== MXRA8 (Matrix remodeling-associated protein 8), Equus caballus ==

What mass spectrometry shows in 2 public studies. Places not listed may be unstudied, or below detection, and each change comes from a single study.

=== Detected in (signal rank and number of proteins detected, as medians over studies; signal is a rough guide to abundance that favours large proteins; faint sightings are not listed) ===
• superficial digital flexor tendon [no. 1800 of 4600 (1 study)]
• myofibroblasts [no. 1600 of 3200 (1 study)]
• deep digital flexor tendon [no. 1800 of 3900 (1 study)]
• common digital extensor tendon [no. 1900 of 3800 (1 study)]

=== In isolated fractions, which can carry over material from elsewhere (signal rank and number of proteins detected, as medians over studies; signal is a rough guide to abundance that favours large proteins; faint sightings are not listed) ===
• myofibroblasts, culture medium [no. 140 of 610 (1 study)]